Canis lupus SEPTIN2, Septin 2

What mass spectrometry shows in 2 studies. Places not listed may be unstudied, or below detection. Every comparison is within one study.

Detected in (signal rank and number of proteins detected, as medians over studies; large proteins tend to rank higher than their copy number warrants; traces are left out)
mammary tumor: rank 190 of 2000 (1 study)

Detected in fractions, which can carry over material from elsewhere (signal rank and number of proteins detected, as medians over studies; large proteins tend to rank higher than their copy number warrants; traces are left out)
distal colon, mucus: rank 840 of 3600 (1 study)
cecum, mucus: rank 820 of 2700 (1 study)
proximal colon, mucus: rank 890 of 3200 (1 study)
ileum, mucus: rank 910 of 3100 (1 study)
jejunum, mucus: rank 960 of 3500 (1 study)
duodenum, mucus: rank 990 of 3300 (1 study)